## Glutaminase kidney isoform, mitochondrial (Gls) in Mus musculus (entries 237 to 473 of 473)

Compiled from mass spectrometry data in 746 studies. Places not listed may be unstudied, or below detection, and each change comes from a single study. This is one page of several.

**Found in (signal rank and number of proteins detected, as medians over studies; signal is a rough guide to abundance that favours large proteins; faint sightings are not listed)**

- gastrocnemius muscle  rank 1600 of 3800 (4 studies, 960 to 1900)
- testis  rank 2200 of 7200 (5 studies, 1800 to 3500)
- kidney cortex  rank 1100 of 1800 (1 study)
- skeletal muscle fibers  rank 1100 of 1800 (1 study)
- muscle-tendon junction  rank 1500 of 3400 (1 study)
- blastocyst  rank 1800 of 4400 (3 studies, 1500 to 2300)
- Hoxb8-derived neutrophils  rank 1700 of 3900 (1 study)
- soleus muscle  rank 1800 of 4800 (5 studies, 990 to 2400)
- adipose tissue  rank 2200 of 6500 (1 study)
- calvaria  rank 1800 of 4600 (1 study)
- subcutaneous adipose tissue  rank 2100 of 6200 (2 studies, 2100 to 2200)
- tendon  rank 1500 of 3000 (2 studies, 1400 to 1500)
- subcutaneous white adipose tissue  rank 2100 of 6100 (3 studies, 1800 to 3200)
- pancreas  rank 2400 of 7400 (2 studies, 1700 to 3000)
- cortical thymic epithelial cells  rank 1500 of 2900 (1 study)
- astrocytes  rank 2300 of 6800 (2 studies, 2000 to 2500)
- neural stem cells  rank 1700 of 4000 (3 studies, 1100 to 2500)
- femur  rank 2200 of 6200 (1 study)
- inhibitory forebrain neurons  rank 1700 of 3800 (1 study)
- naive CD4+ T cells  rank 1700 of 3500 (4 studies, 590 to 2300)
- lung tumor  rank 2000 of 5000 (2 studies, 1400 to 2600)
- pelvis  rank 2200 of 6100 (1 study)
- epididymal white adipose tissue  rank 2100 of 5500 (4 studies, 1300 to 2500)
- bone marrow inflammatory monocytes  rank 2300 of 6700 (1 study)
- abscess interface (Mus musculus with Staphylococcus aureus)  rank 1300 of 2200 (1 study)
- hepatocytes  rank 2400 of 7100 (2 studies)
- induced regulatory T cells  rank 1800 of 3800 (1 study)
- peritoneal mast cells  rank 2000 of 4700 (1 study)
- skeletal muscle  rank 1800 of 3600 (13 studies, middle half 1300 to 2200)
- mini-oocytes  rank 2300 of 6000 (1 study)
- quadriceps muscle  rank 1600 of 3100 (3 studies, 1300 to 2100)
- colon (Mus musculus with Citrobacter rodentium)  rank 2000 of 4700 (1 study)
- visceral adipose tissue  rank 2300 of 6400 (2 studies, 2200 to 2500)
- Paneth cells  rank 2000 of 4600 (1 study)
- heart infarct border zone  rank 1600 of 2900 (1 study)
- sublingual gland  rank 1900 of 3900 (1 study)
- hippocampal graft (Homo sapiens with Mus musculus)  rank 2600 of 7600 (1 study)
- submandibular gland  rank 1900 of 3900 (1 study)
- Paneth cells (Mus musculus with Salmonella enterica)  rank 2100 of 4600 (1 study)
- embryonic stem cells  rank 2200 of 4900 (24 studies, middle half 1900 to 2700)
- tibialis anterior muscle  rank 1700 of 3000 (1 study)
- morula  rank 2000 of 4300 (2 studies, 2000 to 2100)
- sperm  rank 2100 of 4200 (1 study)
- fetal liver HSPCs  rank 2000 of 3800 (1 study)
- muscle  rank 2000 of 3500 (1 study)
- alveolar type 2 cells  rank 2100 of 3700 (1 study)
- skin  rank 1800 of 2700 (3 studies, 1600 to 2500)
- lung neutrophils  rank 2200 of 4000 (2 studies, 1500 to 2900)
- forepaw  rank 2100 of 3500 (1 study)
- round spermatids  rank 2800 of 6100 (2 studies, 2300 to 3400)
- cortical cultures (Mus musculus with Human alphaherpesvirus 1)  rank 2400 of 4100 (1 study)
- brown adipose tissue  rank 3000 of 6000 (5 studies, 2100 to 3900)
- synovial fluid cells  rank 2200 of 3100 (1 study)
- bone marrow neutrophils  rank 2500 of 4100 (2 studies, 2200 to 2900)
- late 2-cell embryo  rank 2900 of 5200 (2 studies, 2700 to 3100)
- MH22a cells  rank 3200 of 6300 (1 study)
- gastric epithelial cells  rank 2700 of 4400 (1 study)
- cortical cultures  rank 2700 of 4200 (1 study)
- alveolar macrophages  rank 2600 of 4000 (1 study)
- gonadal adipose tissue  rank 3400 of 6400 (1 study)
- liver  rank 3500 of 6500 (27 studies, middle half 1800 to 4100)
- embryo  rank 3300 of 5700 (1 study)
- late 1-cell embryo  rank 3200 of 5200 (2 studies, 3100 to 3400)
- MII oocytes  rank 3300 of 5200 (2 studies, 3100 to 3400)
- pancreatic epithelial cells  rank 3300 of 5400 (1 study)
- gastruloids  rank 3400 of 5000 (1 study)
- mammary xenograft tumor (Homo sapiens with Mus musculus)  rank 4900 of 8300 (1 study)
- CGR8 cells  rank 4200 of 6000 (1 study)

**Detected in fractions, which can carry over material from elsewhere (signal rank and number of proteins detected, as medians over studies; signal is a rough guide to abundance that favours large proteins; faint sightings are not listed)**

- hippocampus, FACS-sorted mossy fiber synaptosomes  rank 61 of 2400 (1 study)
- striatum, synaptic mitochondria  rank 53 of 1000 (1 study)
- hepatic stellate cells, membranes  rank 100 of 3900 (1 study)
- cerebral cortex, synaptosomes  rank 140 of 6400 (2 studies, 64 to 210)
- brain, synaptoneurosomes  rank 110 of 4300 (1 study)
- prefrontal cortex, synaptic membranes  rank 98 of 3100 (1 study)
- retina, membranes  rank 120 of 4200 (1 study)
- brain, mitochondria  rank 92 of 2400 (3 studies, 66 to 110)
- cerebral cortex, synaptoneurosomes  rank 150 of 5500 (2 studies)
- forebrain, integral membranes  rank 94 of 1900 (1 study)
- cerebral cortex, synaptic membranes  rank 77 of 1100 (1 study)
- synaptosomes  rank 110 of 2300 (2 studies, 100 to 120)
- brain, synaptic vesicles  rank 140 of 3100 (1 study)
- brain, membranes  rank 160 of 3900 (3 studies, 140 to 270)
- striatum, synaptic membranes  rank 140 of 2700 (2 studies, 71 to 200)
- retina photoreceptor segments, photoreceptor segments  rank 150 of 3000 (1 study)
- embryonic fibroblasts, membranes  rank 170 of 3700 (1 study)
- hippocampus, synaptosomes  rank 180 of 3900 (6 studies, 36 to 210)
- striatum, synaptosomes  rank 190 of 4300 (2 studies, 120 to 260)
- striatum, crude synaptosomes  rank 87 of 830 (1 study)
- small intestinal epithelial cells, membranes  rank 240 of 6400 (1 study)
- hippocampus, P2 membrane fraction  rank 180 of 2900 (1 study)
- hippocampus, synaptic membranes  rank 200 of 2900 (1 study)
- striatum synaptosomes, synaptosomes  rank 200 of 2500 (1 study)
- brain, synaptosomes  rank 190 of 1800 (1 study)
- mesothelial cells, membranes  rank 340 of 6000 (1 study)
- cerebellum, synaptic membranes  rank 290 of 3000 (1 study)
- hippocampus, autophagic vesicles  rank 230 of 1800 (1 study)
- bone marrow, membranes  rank 500 of 8500 (1 study)
- kidney tubular epithelial cells, mitochondria  rank 210 of 1400 (1 study)
- primary myoblasts, cytoplasm  rank 360 of 3800 (1 study)
- kidney, mitochondria  rank 240 of 1600 (1 study)
- cerebellar neurons, axons  rank 210 of 1100 (1 study)
- brain, peptide fraction (molecular weight cut-off filtrate)  rank 180 of 630 (1 study)
- kidney, extracted fraction  rank 350 of 2300 (1 study)
- splenic dendritic cells, intracellular compartment  rank 280 of 1500 (1 study)
- cortical neuron soma, soma  rank 570 of 5800 (1 study)
- intestinal organoids, mitochondria  rank 400 of 2700 (1 study)
- C2C12 cells, cytoplasm  rank 660 of 6900 (1 study)
- brain, nucleus  rank 460 of 3100 (1 study)
- cerebral cortex, cytosol  rank 750 of 8200 (1 study)
- hippocampus, cytosol  rank 760 of 7800 (1 study)
- skeletal muscle, mitochondria  rank 290 of 1000 (1 study)
- heart, mitochondria  rank 330 of 1300 (1 study)
- retina outer nuclear layer, outer nuclear layer  rank 520 of 3200 (1 study)
- inferior colliculus, synaptosome-enriched P2 fraction  rank 650 of 4700 (1 study)
- kidney, nuclear extract  rank 840 of 7200 (1 study)
- brain and spinal cord, myelin  rank 720 of 4400 (1 study)
- cortical neuron neurites, neurites  rank 760 of 4500 (1 study)
- frontal cortex, synaptosomes  rank 680 of 3100 (1 study)
- GT1-7 cells, mitochondria  rank 720 of 3400 (1 study)
- brown adipocytes, mitochondria  rank 730 of 3200 (1 study)
- heart, membranes  rank 910 of 4900 (1 study)
- GT1-7 cells, light organelle pellet  rank 780 of 3500 (1 study)
- gastrocnemius muscle, soluble fraction  rank 900 of 4300 (1 study)
- RAW264.7 cells, phagosomes  rank 820 of 2800 (1 study)
- heart left ventricle, soluble fraction  rank 1200 of 5500 (1 study)
- lung, nuclear extract  rank 1400 of 7400 (1 study)
- brown adipose tissue, mitochondria  rank 1100 of 4300 (1 study)

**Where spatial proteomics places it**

- mitochondrion  primary neurons, E14TG2a cells

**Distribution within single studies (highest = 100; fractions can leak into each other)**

- telencephalon 100, cerebellum 81, skeletal muscle 61, kidney 54, down to heart 23
- brain 100, kidney 41, liver 8
- kidney 100, lung 11, thymus 6, spleen 5
- blastocyst 100, morula 65, 8-cell embryo 48, 4-cell embryo 40, down to MII oocytes 22
- cultured microglia 100, BV-2 cells 98, microglia 12
- brain 100, kidney 48, liver 17
- brain 100, kidney 16, large intestine 11, spleen 8, down to gonadal adipose tissue 4
- dorsal root ganglion 100, dorsal spinal cord 95, sciatic nerve 35, paw skin 18
- cone photoreceptors 100, retina 53, rod photoreceptors 22
- fractions of 4T1 cells: motile vesicles 100, blebbisomes 88, 2800 g pellet 15, large extracellular vesicles 6, down to small extracellular vesicles 1

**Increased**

- blastocysts from C57BL/6J female x PWK/PhJ male mice, cultured in vitro from 8-cell embryos vs full-grown oocytes of C57BL/6J female mice; blastocyst vs full-grown oocyte: quantified only in Blastocyst (n=2)
- sorted CD45-intermediate B220-intermediate IgM-negative pro- and pre-B cell precursors from bone marrow of mice; leukemia with heterozygous mutant IL7R vs control pro/pre-B cells: 1.6× (n=3)
- sorted CD45-intermediate B220-intermediate IgM-negative pro- and pre-B cell precursors from bone marrow of mice; leukemia with homozygous mutant IL7R vs control pro/pre-B cells: 1.7× (n=3)
- brain of C57BL/6J mice; 4 weeks vs 1 week of age: 3.6× (n=9)
- interscapular brown adipose tissue of mice; high-fat diet vs normal chow diet: 1.6× (n=4)
- primary CD4+ T cells from mice transduced with an empty vector; CD3/CD28 activation for 24 h vs non-stimulated, empty vector: 1.7× (n=4)
- primary CD4+ T cells from mice transduced with an empty vector; CD3/CD28 activation for 48 h vs non-stimulated, empty vector: 2.1× (n=4)
- immortalized mouse embryonic fibroblasts; Clpp knockout vs control, both with non-targeting siRNA: 1.8× (n=3)
- immortalized mouse embryonic fibroblasts; Clpp knockout plus Lonp1 knockdown vs control: 2.2× (n=3)
- epididymal visceral white adipose tissue of mice; 4 weeks high-fat diet then 4 weeks chow vs 8 weeks regular chow: 2.5× (n=5)
- mouse embryonic stem cell-derived gastruloids; 48 h vs 0 h: 2.2× (n=3)
- mouse embryonic stem cell-derived gastruloids; 72 h vs 0 h: 2.8× (n=3)
- mouse embryonic stem cell-derived gastruloids; 96 h vs 0 h: 2.9× (n=3)
- mouse embryonic stem cell-derived gastruloids; 120 h vs 0 h: 2.7× (n=3)
- ultrapure mitochondria isolated from hearts of 17-week-old mice; Ssbp1 knockout vs control: 1.9× (n=5)
- heart tissue of mice; heterozygous Chchd10 mutant knock-in vs wild type: 1.8× (n=4)
- Percoll-purified mitochondria from hearts of mice; Polrmt knockout vs control: 1.9× (n=9)
- Percoll-purified mitochondria from hearts of mice; Tfam knockout vs control: 1.9× (n=2)
- Percoll-purified mitochondria from hearts of mice; Lrpprc knockout vs control: 1.9× (n=3)
- Percoll-purified mitochondria from hearts of mice; Twnk knockout vs control: 2.7× (n=3)
- Percoll-purified mitochondria from hearts of mice; Lrpprc knockout vs control at 7 weeks of age: 2.1× (n=4)
- mouse HL-1 cardiomyocyte cells; hypoxia (10% O2) 48 h vs normoxia: 1.6× (n=3)
- kidney of C57BL/6J mice; 4 weeks vs 1 week of age: 1.5× (n=10)
- leukemia stem cell-enriched GFP+Kit+ bone marrow cells from mice transplanted with LSK cells transduced with an oncogene; AML1-ETO-driven vs MLL-AF9-driven leukemia: 2.3× (n=4)
- mitochondria isolated from liver of adult C3H/HeJ mice; DEN-induced tumor vs saline-treated liver: 3.6× (n=8)
- mitochondria isolated from liver of adult C3H/HeJ mice; DEN-induced tumor vs nontumor tissue of DEN-treated mice: 4.3× (n=9)
- livers of adult female mice after 24 h fasting; hepatocyte Tsc1 knockout with RagA GTP vs wild type: 1.5× (n=4)
- liver of mice; advanced NASH (fibrotic) vs normal: 1.7× (n=8)
- liver of mice; liver-specific Lonp1 knockout vs wild type: 3.8× (n=3)
- cytoplasmic fraction of livers from 3-month-old C57BL/6 mice; hepatocyte-specific Atg7 knockout vs control: 3.9×
- quiescent primary lung fibroblasts from mice, grown to confluence in culture; 450 mOsm/l medium vs 350 mOsm/l control, both at 37 °C: 1.5× (n=2)
- mouse embryonic fibroblast (MEF) cells; osmotic stress (sucrose 450 mosm/L, 24 h) vs control medium, both mock transfected: 2.2× (n=5)
- mouse embryonic fibroblast (MEF) cells; osmotic stress (sucrose 450 mosm/L, 24 h) vs control medium, both Bpgm knockdown: 2.2× (n=5)
- conditioned medium of cultured pancreatic cancer cells derived from KPCP mouse tumors; BB94 vs DMSO: 1.5× (n=3)
- sorted male germ cells from mouse testis; zygotene vs leptotene spermatocytes: 1.7× (n=3)
- testes of adult mice; Mov10l1 conditional knockout vs littermate control: 2.5× (n=5)

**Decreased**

- single pre-implantation mouse embryos; mTOR inhibitor (5 days) vs normal E4.5: 2.9× (n=4)
- brain of mice; aged vs postnatal day 25: 1.7× (n=3)
- EpCAM+ colonic epithelial cells sorted from distal colon of C57BL/6 mice; wild-type C. rodentium-attached cells (6 dpi) vs uninfected: 2× (n=3)
- EpCAM+ colonic epithelial cells sorted from distal colon of C57BL/6 mice; CRM12 C. rodentium-attached cells (6 dpi) vs uninfected: 1.6× (n=3)
- in vitro activated cytotoxic T lymphocytes from mouse, maintained in IL-2; Usp30 knockout vs wild type, IL-2 maintained: 3.4× (n=4)
- in vitro activated cytotoxic T lymphocytes from mouse, maintained in IL-2; Usp30 knockout vs wild type, both restimulated with anti-CD3 for 4.5 h: 2.7× (n=4)
- in vitro activated cytotoxic T lymphocytes from mouse, maintained in IL-2; Usp30 knockout vs wild type, both restimulated with anti-CD3 for 4.5 h plus cycloheximide: 3.1× (n=4)
- duodenum of adult MCPT5WT x ST2f/f littermate control mice; Hpb infection (day 14) vs naive, in control mice: 1.6× (n=4)
- mouse E14Tg2a embryonic stem cells; serum/LIF steady state vs 2iL ground state: 1.6× (n=3)
- mouse E14Tg2a embryonic stem cells; epiblast-like stem cells (72 h) vs 2iL ground state: 1.9× (n=3)
- mouse E14Tg2a embryonic stem cells; 2iL to serum/LIF for 1 day vs 2iL: 1.8× (n=3)
- mouse E14Tg2a embryonic stem cells; 2iL to serum/LIF for 3 days vs 2iL: 2.1× (n=3)
- mouse E14 embryonic stem cells; mTOR inhibitor (48 h) vs untreated: 1.7× (n=3)
- cranial motor neurons induced from mouse embryonic stem cells; cyclopiazonic acid (36 h) vs untreated: 1.5× (n=2)
- hearts of mice; Rbm20-R636Q homozygous (DCM) vs wild type, both given PBS: 1.5× (n=4)
- NP-40 soluble fraction of left ventricles of 14-17 week old mice; Rbm20 P635L knock-in vs wild type: 1.5× (n=6)
- NP-40 soluble fraction of left ventricles of 14-17 week old mice; Rbm20 R636Q knock-in vs wild type: 1.6× (n=6)
- immortalized bone-marrow-derived macrophages from mice; Pam3CSK4 (100 ng/mL, 6 h) vs untreated: 2.1× (n=3)
- immortalized bone-marrow-derived macrophages from mice; Pam3CSK4 priming then transfected lipid IVa vs untreated: 2.9× (n=3)
- intestinal epithelial cells isolated from the colon of mice; wild-type Citrobacter rodentium infection vs uninfected: 1.5× (n=2)
- whole lenses of postnatal day 30 C57BL/6J mice vs whole lenses of postnatal day 1 C57BL/6J mice; postnatal day 30 vs postnatal day 1, wild type: 1.5× (n=3)
- liver of female Lal-/- (lysosomal acid lipase-deficient) mice; lanifibranor (30 mg/kg, 21 days) vs vehicle: 1.6× (n=4)
- cytoplasmic fraction of livers from 3-month-old C57BL/6 mice; p62 T352A knock-in vs p62 wild type, both with hepatocyte Atg7 knockout: 3.6×
- cultured primary mouse mast cells; IL-4 vs untreated: 1.5× (n=4)
- cultured primary mouse mast cells; IgE and IL-4 vs untreated: 1.7× (n=4)
- cultured primary mouse mast cells; IL-4 and IL-33 vs untreated: 1.8× (n=4)
- cultured primary mouse mast cells; IgE, IL-4 and IL-33 vs untreated: 1.8× (n=4)
- mouse NIH-3T3 fibroblasts; valinomycin vs vehicle: 2.6× (n=3)
- oocytes isolated from mouse ovaries; postnatal day 15 vs day 10: 3× (n=6)
- synaptic membrane fraction from striatum of mice; glutamatergic neuron-specific Fbxo7 knockout vs wild type: 1.5× (n=3)

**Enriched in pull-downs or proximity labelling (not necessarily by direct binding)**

- APEX2 proximity-labelling streptavidin pull-downs from mouse C2C12 myoblasts; Twinkle-APEX2 vs empty vector: quantified only in Twinkle-APEX2 (n=3)
- APEX2 proximity-labelling streptavidin pull-downs from mouse C2C12 myoblasts; Twinkle-K320E-APEX2 vs empty vector: quantified only in K320E-APEX2 (n=3)
- streptavidin pull-downs of mitochondrial proximity-labeled proteins from dissociated kidney cells of healthy C57BL/6 mice; photocatalyst CAT-S labeling vs no-catalyst control: 2.1× (n=3)
- anti-HA pull-downs from IFN-γ-stimulated mGBP2-knockout mouse embryonic fibroblasts; HA-mGBP2 pull-down vs empty vector pull-down, both infected with Toxoplasma gondii ME49 for 2 h: 4.9× (n=5)
- streptavidin pull-downs from plantar paw skin of adult mice fed biotin water; Advillin-Cre TurboID vs Cre-negative control, both given biotin water: quantified only in TurboID peripheral terminals (n=9)
- anti-CHD1 pull-downs of crosslinked chromatin from mouse prostate adenocarcinoma epithelial cells vs anti-IgG pull-downs of crosslinked chromatin from mouse prostate adenocarcinoma epithelial cells; CHD1 antibody pull-down vs IgG control pull-down: 2.5× (n=2)
- antibody-guided proximity-labeling pull-downs from mouse RAW264.7 macrophage cells; SSBP1 antibody vs PABPC1 antibody: 2.7× (n=3)
- streptavidin pull-downs of biotinylated proteins from mouse RAW264.7 macrophage cells expressing TurboID; TurboID-TTP pull-down vs TurboID alone, both after epoxomicin for 4 h: 2.1× (n=3)
- Cplx4 peptide affinity purifications from detergent extracts of adult mouse retina; wild-type Cplx4 peptide pull-down vs SNARE-binding-deficient mutant Cplx4 peptide pull-down: 2.2× (n=6, technical repeats)
- anti-VCAM1 and control IgG co-immunoprecipitations from hippocampal synaptosomes of mice; VCAM1 co-IP vs control IgG co-IP: 2.1× (n=4)

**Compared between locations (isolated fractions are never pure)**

- Mus musculus 4T1 cells; big EVs vs small EVs: quantified only in big EVs (n=3)
- extracellular vesicles from mouse 4T1 breast cancer cells; MoVes vs small EVs: 150× higher (n=3)
- extracellular vesicles from mouse 4T1 breast cancer cells; MoVes vs large EVs: 14× higher (n=3)
- Mus musculus brain; MDVs vs parental mitochondria, PINK1 wild-type: 2.5× lower (n=3)
- Mus musculus brain; pericentric heterochromatin vs whole nuclei, brain: 210× lower (n=3)
- Mus musculus; brain capillary fraction vs whole brain lysate: 1.8× lower (n=4)
- Mus musculus; isolated brain endothelial cells vs full brain tissue: 6× lower (n=4)
- Mus musculus; dentate gyrus granule cells vs CA pyramidal cells: 2.1× lower (n=2)
- Mus musculus; heart vs skeletal muscle: 2.4× lower (n=4)
- Mus musculus mitochondria; kidney vs liver: 4.8× higher (n=5)
- Mus musculus; kidney vs brain: 2.5× lower (n=2)
- Mus musculus; kidney vs brain: 2.1× lower (n=2)
- Mus musculus nuclear extract; kidney vs liver, ZT7: 20× higher (n=3)
- Mus musculus nuclear extract; kidney vs liver, ZT10: 30× higher (n=3)
- Mus musculus; liver vs kidney: 1.8× lower (n=4)
- Mus musculus; liver vs brain: 12× lower (n=2)
- Mus musculus; liver vs brain: 5.8× lower (n=2)
- Mus musculus; lung vs kidney: 10× lower (n=3)
- Mus musculus nuclear extract; lung vs liver, ZT7: 13× higher (n=3)
- Mus musculus nuclear extract; lung vs liver, ZT10: 8.9× higher (n=3)
- Mus musculus; outer nuclear layer vs photoreceptor segments, in control mice: 4.9× lower (n=6)
- Mus musculus; epithelial cell-enriched fraction vs whole jejunum tissue: 2× higher (n=9)
- Mus musculus T-cell blasts; exosomes vs parental cell lysate: 8.9× lower (n=3)